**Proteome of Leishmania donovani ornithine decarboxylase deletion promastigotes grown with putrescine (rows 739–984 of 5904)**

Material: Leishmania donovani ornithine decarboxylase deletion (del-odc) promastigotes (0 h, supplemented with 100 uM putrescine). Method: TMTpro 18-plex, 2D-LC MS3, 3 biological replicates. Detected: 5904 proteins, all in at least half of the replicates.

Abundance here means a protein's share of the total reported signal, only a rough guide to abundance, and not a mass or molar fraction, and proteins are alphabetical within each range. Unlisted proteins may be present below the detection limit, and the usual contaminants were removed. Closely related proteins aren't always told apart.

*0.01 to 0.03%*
LDBPK_010490 (Fatty acyl CoA syntetase 1, putative) [E9B7B3]
LDBPK_010590 (Sidoreflexin) [E9B7C3]
LDBPK_020330 (Casein kinase II, alpha chain, putative) [E9B7I0]
LDBPK_020420 (Uncharacterized protein) [E9B7I9]
LDBPK_020640 (Mitochondrial carrier protein, putative) [E9B7L1]
LDBPK_030620 (Uncharacterized protein) [E9B7T0]
LDBPK_030690 (tRNA_edit domain-containing protein) [E9B7T7]
LDBPK_040060 (Uncharacterized protein) [E9B7X2]
LDBPK_040400 (Uncharacterized protein) [E9B806]
LDBPK_040960 (Adenylate kinase, putative) [E9B861]
LDBPK_041190 (RNA-binding protein, putative) [E9B884]
LDBPK_050140 (RNA helicase) [E9B8A4]
LDBPK_051040 (Stomatin-like protein) [E9B8J4]
LDBPK_060140 (Proteasome subunit beta) [E9B8M5]
LDBPK_060350 (NAD(P)-dependent steroid dehydrogenase-like protein) [E9B8P6]
LDBPK_070150 (Acyl-CoA dehydrogenase, mitochondrial, putative) [E9B911]
LDBPK_070430 (Acetylornithine deacetylase) [E9B938]
LDBPK_070450 (Uncharacterized protein) [E9B940]
LDBPK_071290 (Uncharacterized protein) [E9B9B6]
LDBPK_080030 (Vesicle-associated membrane protein, putative) [E9B9M3]
LDBPK_080430 (Uncharacterized protein) [E9B9E8]
LDBPK_081220 (Dimethylargininase) [E9B9L7]
LDBPK_090380 (Heat shock protein HslVU, ATPase subunit HslU, putative) [E9B9S7]
LDBPK_090430 (VTC domain family protein) [E9B9S6]
LDBPK_090990 (Uncharacterized protein) [E9B9Y5]
LDBPK_091110 (MSP domain-containing protein) [E9B9Z7]
LDBPK_091180 (Mitochondrial RNA binding protein 2) [E9BA03]
LDBPK_100110 (C2 NT-type domain-containing protein) [E9BA59]
LDBPK_100330 (Protein transport protein SEC23) [E9BA81]
LDBPK_100420 (Folate/biopterin transporter, putative) [E9BA90]
LDBPK_101240 (TPH domain-containing protein) [E9BAG8]
LDBPK_101250 (Rab1 small GTP-binding protein, putative) [E9BAG9]
LDBPK_110470 (Pumilio-repeat, RNA-binding protein, putative) [E9BAN5]
LDBPK_110640 (Aminopeptidase, putative) [E9BAQ2]
LDBPK_110710 (ATPase ASNA1 homolog) [E9BAQ9]
LDBPK_110810 (EF-hand domain-containing protein) [E9BAR9]
LDBPK_110850 (Alpha/beta hydrolase family, putative) [E9BAS3]
LDBPK_110910 (ATPase, putative) [E9BAS9]
LDBPK_111030 (Uncharacterized protein) [E9BAU1]
LDBPK_120030 (Proteasome subunit beta) [E9BAX6]
LDBPK_120200 (Glyoxalase II, putative) [E9BAZ7]
LDBPK_130290 (Flagellar radial spoke protein, putative) [E9BBA4]
LDBPK_130410 (Uncharacterized protein) [E9BBB6]
LDBPK_130600 (Arf-GAP domain-containing protein) [E9BBD4]
LDBPK_131250 (AAA domain/Dpy-30 motif containing protein, putative) [E9BBJ9]
LDBPK_131530 (Ran-binding protein 1, putative) [E9BBM6]
LDBPK_140130 (Nucleoside hydrolase-like protein) [E9BBP8]
LDBPK_140680 (Elongation of fatty acids protein) [E9BBV3]
LDBPK_140840 (Uncharacterized protein) [E9BBW7]
LDBPK_140860 (Uncharacterized protein) [E9BBW9]
LDBPK_140970 (Glutathione synthetase) [E9BBX9]
LDBPK_141130 (Dynein heavy chain, putative) [E9BBZ5]
LDBPK_141400 (Serine hydroxymethyltransferase) [E9BC22]
LDBPK_141460 (Tyrosyl-tRNA synthetase, putative) [E9BC28]
LDBPK_150060 (MIF4G domain-containing protein) [E9BC47]
LDBPK_150640 (CRAL-TRIO domain-containing protein) [E9BCA5]
LDBPK_150810 (Protein kinase, putative) [E9BCC1]
LDBPK_150840 (Uncharacterized protein) [E9BCC4]
LDBPK_151320 (Ubiquitin hydrolase, putative) [E9BCH1]
LDBPK_151340 (MIF4G domain-containing protein) [E9BCH3]
LDBPK_151540 (Phosphodiesterase) [E9BCJ3]
LDBPK_160120 (APH domain-containing protein) [E9BCL6]
LDBPK_160150 (Eukaryotic translation initiation factor 1A, putative) [E9BCL9]
LDBPK_160540 (Dihydroorotate dehydrogenase (fumarate)) [E9BCQ7]
LDBPK_160960 (Sucrose-phosphate synthase-like protein) [E9BCU9]
LDBPK_161280 (Uncharacterized protein) [E9BCY2]
LDBPK_161420 (DNA-directed RNA polymerase) [E9BCZ4]
LDBPK_161710 (Prohibitin) [E9BD22]
LDBPK_170230 (ER membrane protein complex subunit 2) [E9BD44]
LDBPK_170250 (Peptidase t, putative) [E9BD46]
LDBPK_170330 (Histone H2A) [E9BD54]
LDBPK_170610 (RNA-binding protein, putative) [E9BD82]
LDBPK_170690 (Uncharacterized protein) [E9BD90]
LDBPK_170890 (Kinesin-like protein) [E9BDB0]
LDBPK_170970 (Uncharacterized protein) [E9BDB8]
LDBPK_171210 (Kinesin, putative) [E9BDE3]
LDBPK_171530 (Zinc-finger protein ZPR1, putative) [E9BDH5]
LDBPK_180090 (Alpha glucosidase II subunit, putative) [E9BDJ0]
LDBPK_180300 (NTF2 domain-containing protein) [E9BDL1]
LDBPK_180460 (Tubulin-folding cofactor B) [E9BDM7]
LDBPK_180940 (Uncharacterized protein) [E9BDS4]
LDBPK_180990 (UTP--glucose-1-phosphate uridylyltransferase) [E9BDS9]
LDBPK_181230 (Prolyl-tRNA synthetase, putative) [E9BDV3]
LDBPK_181400 (Pumilio protein, putative) [E9BDX1]
LDBPK_181600 (Noc2p_family_putative/Pfam:PF03715) [E9BDZ1]
LDBPK_181660 (Glutamate--cysteine ligase) [E9BDZ7]
LDBPK_190180 (HTH cro/C1-type domain-containing protein) [E9BE14]
LDBPK_190230 (GN3L_Grn1 domain-containing protein) [E9BE19]
LDBPK_190300 (RNA binding protein) [E9BE26]
LDBPK_190320 (Intraflagellar transport protein component, putative) [E9BE28]
LDBPK_190520 (IQ calmodulin-binding motif family protein) [E9BE47]
LDBPK_190650 (SURP motif domain-containing protein) [E9BE60]
LDBPK_190970 (4-coumarate:coa ligase-like protein) [E9BE90]
LDBPK_200260 (Uncharacterized protein) [E9BEH3]
LDBPK_200710 (rRNA biogenesis protein-like protein) [E9BEL8]
LDBPK_200720 (Serine/threonine protein phosphatase 2A regulatory subunit, putative) [E9BEL9]
LDBPK_200750 (Uncharacterized protein) [E9BEM2]
LDBPK_201220 (Calpain-like cysteine peptidase, putative) [E9BES1]
LDBPK_201350 (Calpain-like cysteine peptidase, putative) [E9BET4]
LDBPK_210610 (Dihydrolipoamide acetyltransferaselike protein) [E9BF46]
LDBPK_210920 (Plectin) [E9BF78]
LDBPK_210960 (Methionine aminopeptidase 2) [E9BF82]
LDBPK_211590 (V-type proton ATPase subunit H) [E9BFE5]
LDBPK_212190 (60S ribosomal protein L37a) [E9BFK4]
LDBPK_220310 (40S ribosomal protein S15, putative) [E9BFQ0]
LDBPK_220330 (N-acetyltransferase domain-containing protein) [E9BFQ2]
LDBPK_220600 (NADH-cytochrome b5 reductase) [E9BFS9]
LDBPK_220930 (Dynein heavy chain, cytosolic, putative) [E9BFW0]
LDBPK_230430 (ATP-binding cassette protein subfamily G, member 5, putative) [E9BG63]
LDBPK_230980 (Actin interacting protein-like protein) [E9BGB7]
LDBPK_231610 (Elongator complex protein 3) [E9BGH5]
LDBPK_240100 (Enkurin domain-containing protein) [E9BGM2]
LDBPK_240370 (Aspartate aminotransferase, putative) [E9BGP9]
LDBPK_240420 (Ubiquitin carboxyl-terminal hydrolase) [E9BGQ4]
LDBPK_240530 (DNAJ domain protein, putative) [E9BGR5]
LDBPK_240710 (Hypothetical predicted multi-pass transmembrane protein) [E9BGT3]
LDBPK_240740 (Signal recognition particle 54 kDa protein) [E9BGT6]
LDBPK_240850 (Uncharacterized protein) [E9BGU7]
LDBPK_241050 (Dynein light chain, putative) [E9BGW8]
LDBPK_241710 (Fatty acyl-CoA reductase) [E9BH33]
LDBPK_241910 (Lysophospholipase, putative) [E9BH53]
LDBPK_241970 (Guanine nucleotide-binding protein subunit beta-like protein) [E9BH59]
LDBPK_242320 (Hypothetical predicted multi-pass transmembrane protein) [E9BH93]
LDBPK_251120 (RRM domain-containing protein) [E9BHL6]
LDBPK_251170 (Cytochrome c oxidase VII, putative) [E9BHM1]
LDBPK_251500 (S5A_REDUCTASE domain-containing protein) [E9BHQ4]
LDBPK_251520 (EF-hand domain-containing family member C2) [E9BHQ6]
LDBPK_251600 (Mitochondrial RNA binding complex 1 subunit) [E9BHR4]
LDBPK_260620 (Cilia- and flagella-associated protein 61 N-terminal domain-containing protein) [E9BI75]
LDBPK_260800 (Uncharacterized protein) [E9BI92]
LDBPK_261020 (Peptidase M28 domain-containing protein) [E9BIB4]
LDBPK_261040 (RRM domain-containing protein) [E9BIB6]
LDBPK_261680 (Sphingolipid 4-desaturase) [E9BII0]
LDBPK_270880 (Uncharacterized protein) [E9BJ22]
LDBPK_270940 (Vesicle-fusing ATPase) [E9BJ28]
LDBPK_271720 (NUP-1 protein) [E9BJA2]
LDBPK_271870 (Dpy-30 motif family protein) [E9BJB7]
LDBPK_271900 (Putative rRNA methyltransferase) [E9BJC0]
LDBPK_271950 (Branched-chain amino acid aminotransferase, putative) [E9BJC5]
LDBPK_272010 (Uncharacterized protein) [E9BJD1]
LDBPK_272020 (RNA-binding protein, putative) [E9BJD2]
LDBPK_272340 (TPR-repeat protein, putative) [E9BJG4]
LDBPK_272430 (Pre-mRNA-processing factor 19) [E9BJH3]
LDBPK_272520 (Cysteine peptidase, Clan CA, family C2, putative) [E9BIY6]
LDBPK_280210 (Histone H2B) [E9BK61]
LDBPK_280520 (Sacchrp_dh_NADP domain-containing protein) [E9BK90]
LDBPK_280730 (Serine/threonine-protein phosphatase) [E9BKB1]
LDBPK_281390 (Phenylalanine-4-hydroxylase, putative) [E9BJL0]
LDBPK_281660 (ATP-dependent RNA helicase eIF4A) [E9BJN7]
LDBPK_281900 (DNA topoisomerase) [E9BJR1]
LDBPK_281960 (Probable methylthioribulose-1-phosphate dehydratase) [E9BJR7]
LDBPK_282450 (DNA topoisomerase 2) [E9BJW5]
LDBPK_290280 (Uncharacterized protein) [E9BKH4]
LDBPK_291260 (EF-hand domain-containing protein) [E9BKS2]
LDBPK_291950 (Dihydrolipoamide dehydrogenase, putative) [E9BKZ2]
LDBPK_292250 (C-8 sterol isomerase-like protein) [E9BL22]
LDBPK_292410 (Ubiquitin carboxyl-terminal hydrolase) [E9BL38]
LDBPK_292450 (Uncharacterized protein) [E9BL42]
LDBPK_292740 (SAM domain-containing protein) [E9BL71]
LDBPK_300250 (Ubiquitin hydrolase, putative) [E9BLC0]
LDBPK_300850 (Rac serine-threonine kinase, putative) [E9BLH8]
LDBPK_300920 (Surface protein amastin, putative) [E9BLI5]
LDBPK_301070 (Ubiquitin fusion degradation protein 2, putative) [E9BLK0]
LDBPK_301170 (RNA-binding protein, putative) [E9BLL0]
LDBPK_301180 (Importin subunit alpha) [E9BLL1]
LDBPK_301760 (TOG domain-containing protein) [E9BLR9]
LDBPK_302830 (Chaperonin HSP60/CNP60, putative) [E9BM26]
LDBPK_303210 (Meiosis-specific nuclear structural protein 1) [E9BM64]
LDBPK_303480 (Uncharacterized protein) [E9BM91]
LDBPK_303510 (Uncharacterized protein) [E9BM94]
LDBPK_303640 (Serine/threonine-protein kinase, putative) [E9BMA7]
LDBPK_303750 (Tetratricopeptide repeat family protein) [E9BMB8]
LDBPK_303780 (60S acidic ribosomal protein P2, putative) [E9BMC1]
LDBPK_310010 (5-methyltetrahydropteroyltriglutamate--homocysteine S-methyltransferase) [E9BMC4]
LDBPK_310240 (TPR/MLP1/MLP2-like family protein) [E9BME6]
LDBPK_310670 (Mitochondrial RNA binding protein, putative) [E9BMJ0]
LDBPK_311000 (Uncharacterized protein) [E9BMM5]
LDBPK_311010 (Uncharacterized protein) [E9BMM6]
LDBPK_311110 (GOLD domain-containing protein) [E9BMN6]
LDBPK_311150 (Monoglyceride lipase, putative) [E9BMN9]
LDBPK_312340 (Uncharacterized protein) [E9BN05]
LDBPK_312410 (p-nitrophenylphosphatase, putative) [E9BN12]
LDBPK_320470 (Prostaglandin f synthase, putative) [E9BNF1]
LDBPK_321260 (Proteasome regulatory non-ATP-ase subunit, putative) [E9BNM9]
LDBPK_322050 (Heat shock protein-like protein, putative) [E9BNV7]
LDBPK_323230 (Serine/threonine-protein phosphatase) [E9BP73]
LDBPK_323320 (Ribosomal protein L3, putative) [E9BP82]
LDBPK_323930 (Kinetoplast DNA-associated protein, putative) [E9BPE3]
LDBPK_331440 (Complex1_LYR_dom domain-containing protein) [E9BQ75]
LDBPK_331710 (Peptidase M20/M25/M40, putative) [E9BQA2]
LDBPK_331970 (Nucleolar GTP-binding protein 1) [E9BQC7]
LDBPK_332430 (UDP-glucose 4-epimerase) [E9BPI2]
LDBPK_332500 (Nucleoporin) [E9BPI8]
LDBPK_332590 (Uncharacterized protein) [E9BPJ7]
LDBPK_332660 (NUC173 domain-containing protein) [E9BPK4]
LDBPK_332750 (Mitochondrial processing peptidase alpha subunit, putative) [E9BPL3]
LDBPK_333340 (Small nuclear ribonucleoprotein Sm D2) [E9BPS1]
LDBPK_340250 (IFT81_CH domain-containing protein) [E9BQH9]
LDBPK_340410 (Uncharacterized protein) [E9BQJ5]
LDBPK_340510 (Importin beta-1 subunit, putative) [E9BQK5]
LDBPK_340670 (26S proteasome regulatory subunit RPN11) [E9BQM1]
LDBPK_341110 (Uracil phosphoribosyltransferase, putative) [E9BQR2]
LDBPK_341360 (NLI-interacting factor, putative) [E9BQT7]
LDBPK_342400 (Uncharacterized protein) [E9BR38]
LDBPK_343140 (D-Tyr-tRNA(Tyr) deacylase, putative) [E9BRB2]
LDBPK_343210 (Cleavage and polyadenylation specificity factor, putative) [E9BRB9]
LDBPK_343450 (Transmembrane 9 superfamily member) [E9BRE3]
LDBPK_343810 (Nucleolar protein family a member-like protein) [E9BRH9]
LDBPK_350070 (Prohibitin) [E9BRN9]
LDBPK_350360 (Enoyl-CoA hydratase/isomerase family protein, conserved) [E9BRR8]
LDBPK_350680 (DRIM domain-containing protein) [E9BRU5]
LDBPK_350780 (CBS domain protein, conserved) [E9BRV4]
LDBPK_351070 (Protein kinase, putative) [E9BRY3]
LDBPK_351160 (Dolichyl-diphosphooligosaccharide--protein glycotransferase) [E9BRZ2]
LDBPK_351220 (ARMET_C domain-containing protein) [E9BRZ8]
LDBPK_351270 (AAA domain-containing protein) [E9BS03]
LDBPK_351760 (Pru domain-containing protein) [E9BS51]
LDBPK_351820 (Uncharacterized protein) [E9BEP7]
LDBPK_351980 (U3 small nucleolar RNA-associated protein 6, putative) [E9BS71]
LDBPK_352470 (Phosphoinositide-binding protein, putative) [E9BSB7]
LDBPK_353030 (Chaperone protein DNAj, putative) [E9BSH3]
LDBPK_353730 (Ribulose-phosphate 3-epimerase, putative) [E9BSP4]
LDBPK_354000 (PRP8 protein homologue, putative) [E9BSS0]
LDBPK_354050 (Protein kinase, putative) [E9BSS5]
LDBPK_354760 (Parkin co-regulated family protein) [E9BSZ5]
LDBPK_354790 (Glycine cleavage system H protein) [E9BSZ8]
LDBPK_354910 (Proteasome subunit alpha type) [E9BT10]
LDBPK_360030 (Uncharacterized protein) [E9BT63]
LDBPK_360530 (DNAJ domain protein, putative) [E9BTB2]
LDBPK_360620 (Elongation factor G, mitochondrial) [E9BTC1]
LDBPK_360680 (Mitochondrial ATP synthase epsilon chain) [E9BTC7]
LDBPK_361010 (Dynein heavy chain, putative) [E9BTG1]
LDBPK_361060 (Intraflagellar transport protein 122 homolog) [E9BTG6]
LDBPK_362550 (Dipeptidyl-peptidase 8-like serine peptidase, putative) [E9BTW4]
LDBPK_362720 (Membrane-bound acid phosphatase 2, putative) [E9BTY1]
LDBPK_364040 (Uncharacterized protein) [E9BUB2]
LDBPK_364480 (Uncharacterized protein) [E9BUF6]
LDBPK_365160 (Methylthioribose-1-phosphate isomerase) [E9BUM4]
LDBPK_365520 (Uncharacterized protein) [E9BUQ9]
LDBPK_365690 (Uncharacterized protein) [E9BUS6]
LDBPK_365830 (G-actin binding protein, putative) [E9BUU0]
LDBPK_366280 (Ubiquitin thioesterase OTU1) [E9BUY5]
LDBPK_366290 (Cilia- and flagella-associated protein 206) [E9BUY6]
LDBPK_366360 (Uncharacterized protein) [E9BUZ3]
LDBPK_367080 (AP complex subunit beta) [E9BV64]
LDBPK_367220 (Nuclear pore complex protein (NUP155), putative) [E9BV78]